Title: NDUFB3 NADH:ubiquinone oxidoreductase subunit B3 in Chlorocebus sabaeus

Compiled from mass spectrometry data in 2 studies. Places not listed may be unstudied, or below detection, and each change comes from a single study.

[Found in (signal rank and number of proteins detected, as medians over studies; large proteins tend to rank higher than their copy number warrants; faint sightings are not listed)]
  COS-7 cells	no. 1600 of 7900 (1 study)
  Vero E6 cells	no. 1700 of 6100 (1 study)
  Vero E6 cells (Chlorocebus sabaeus with Severe acute respiratory syndrome coronavirus 2)	no. 2100 of 6100 (1 study)